## Tusc1, Tumor suppressor candidate gene 1 protein homolog in Mus musculus

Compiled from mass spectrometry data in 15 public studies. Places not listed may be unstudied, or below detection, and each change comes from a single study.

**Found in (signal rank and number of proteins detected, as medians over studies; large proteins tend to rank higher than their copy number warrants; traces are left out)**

- reticulocytes  rank 950 of 1900 (1 study)
- mast cells  rank 2100 of 6600 (1 study)
- liver-recruited macrophages  rank 2200 of 4600 (1 study)
- NIH-3T3 cells  rank 3200 of 5700 (1 study)
- bone marrow inflammatory monocytes  rank 3600 of 6700 (1 study)
- embryonic fibroblasts  rank 4400 of 7200 (2 studies, 3800 to 4900)
- C2C12 cells  rank 4400 of 7200 (1 study)
- peritoneal macrophages  rank 4500 of 6800 (1 study)
- glomerulus  rank 4400 of 6300 (1 study)

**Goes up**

- FOXK1 overexpression vs empty vector, both activated with CD3/CD28 for 48 h, in primary CD4+ T cells from mice transduced with a Foxk1 vector vs primary CD4+ T cells from mice transduced with an empty vector: 2.4-fold (n=4)
- SGC-0946 vs DMSO, in mouse CD8 T cells activated and expanded in culture for 8 days: quantified only in SGC-0946 (n=4)
- Elp3 knockout vs control, both with 50 nM rapamycin, in mouse EPP2 pancreatic cancer cells with doxycycline-induced Cas9: 1.5-fold (n=5)

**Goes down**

- Ube2h conditional knockout (Vav1-Cre) vs wild type, in sorted blood reticulocytes of mice: 1.5-fold (n=3)
- 4 weeks vs 1 week of age, in spleen of C57BL/6J mice: 1.6-fold (n=10)
- 8 weeks vs 4 weeks of age, in spleen of C57BL/6J mice: 1.6-fold (n=10)

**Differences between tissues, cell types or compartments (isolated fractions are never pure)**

- pDC vs cDC2, in Mus musculus: 2.1-fold higher (n=4)